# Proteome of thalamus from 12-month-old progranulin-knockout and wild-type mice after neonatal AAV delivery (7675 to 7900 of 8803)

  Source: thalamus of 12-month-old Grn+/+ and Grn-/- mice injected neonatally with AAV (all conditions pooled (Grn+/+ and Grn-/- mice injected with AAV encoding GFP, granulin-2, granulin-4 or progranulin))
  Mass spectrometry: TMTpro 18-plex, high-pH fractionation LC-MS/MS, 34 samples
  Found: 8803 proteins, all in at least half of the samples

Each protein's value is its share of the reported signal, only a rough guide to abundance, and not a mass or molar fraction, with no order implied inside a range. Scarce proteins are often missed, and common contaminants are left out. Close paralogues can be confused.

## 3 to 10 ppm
  Abcd4
  Adipor1
  Alkbh8
  Alyref2
  Ankrd63
  Aox1
  Ap5s1
  Apaf1
  Arap3
  Arhgap31
  Atg4d
  Baiap2l1
  Bak1
  Cactin
  Ccdc149
  Cdh12
  Cemip2
  Cenpe
  Chic1
  Cntn5
  Col12a1
  COX3
  Cpne8
  Crhbp
  Cyb5r2
  Cys1
  Dapk2
  Ddx28
  Dicer1
  Dnajc17
  Dnajc4
  Dnttip2
  Doc2b
  Dtnbp1
  Dvl2
  Dysf
  Eif2s3y
  Eng
  Fbxw9
  Fem1aa
  Fgd3
  Fhdc1
  Fkbp10
  Fkbp7
  Fmnl3
  Ftsj3
  Fyb1
  Gapd
  Gbp5
  Gdpd2
  Gemin4
  Gpr165
  Gpsm2
  Gpx7
  Grik1
  Gtf2a1
  Gvin1
  Hbb-bh1
  Hck
  Hmgcll1
  Hspa1b
  Ift57
  Ints4
  Ip6k2
  Itgb3
  Iyd
  Kcnd1
  Lrrc55
  Lzts2
  Mafg
  Mau2
  Med15
  Med28
  Mfsd5
  Mpeg1
  Mphosph10
  Mrpl51
  Myh2
  Myo1f
  Myo1g
  Nat1
  Ndfip2
  Nelfe
  Neu1
  Nop53
  Nr2f1
  Nrg3
  Paip2
  Paqr9
  Pard6b
  Paxx
  Pcdhga4
  Pcdhgb7
  Pcmtd2
  Pctp
  Pde7a
  Pex26
  Pias1
  Plekha3
  Ppdpf
  Prmt2
  Prpf18
  Ptcd1
  Ptov1
  R3hcc1l
  Rab11fip3
  Rcc1l
  Rdh12
  rim1
  Rnd2
  Rnf149
  Rnf2
  Rpp25l
  Rps4l
  Serping1
  Sesn3
  Shprh
  Slc19a1
  Slc39a3
  Slc5a11
  Slc9a9
  Slitrk6
  Smco3
  Spen
  Steap2
  Sts
  Tango6
  Tasor
  Tbr1
  Tmem176b
  Tmem59
  Tmem74b
  Tradd
  Trak2
  Trim67
  Triobp
  Tspyl5
  Ufsp1
  Unc119b
  Unc13b
  Unkl
  Usp29
  Usp6nl
  Vhl
  Wdr3
  Wdr4
  Wsb2
  Xylt2
  Zcchc24

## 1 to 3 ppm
  AA467197
  Actr5
  Arhgap45
  Armcx1
  Asb1
  Cblb
  Cdkal1
  Crh
  Dalrd3
  Ddx27
  Dipk2a
  Dock8
  Dolk
  Ehhadh
  Eid2b
  Ercc5
  Fam50a
  Fcho1
  Fgd6
  Foxp1
  Frk
  Fzd3
  Gm12117
  Ift20
  IntS13
  Ints9
  Kctd5
  Kctd6
  Klhdc3
  Lrrc41
  Lypd1
  Lypd6
  Mbd2
  Mrc1
  Mrm1
  Mrpl42
  Nifk
  Nmnat2
  Ntn1
  Orai1
  Pan3
  Paqr8
  Pcdh8
  Pik3cd
  Poglut3
  Polr1d
  Ppm1j
  Ppp1r3e
  Ptprk
  Q3TTL0, Uncharacterized protein C3orf38 homolog
  Q8BGC1, UPF0489 protein C5orf22 homolog
  Rab11fip4
  Radil
  Rb1
  Rbm19
  Rffl
  Samd12
  Sec22a
  Sgsh
  Slc26a6
  Slco1a4
  Smarca1
  Sobp
  Stard9
  Svbp
  Syk
  Sytl4
  Tbc1d2b
  Tent4b
  Thoc7
  Thra
  Tmem222
  Trim65
  Trmt61a
  Wrap53
  Ybey
  Yipf6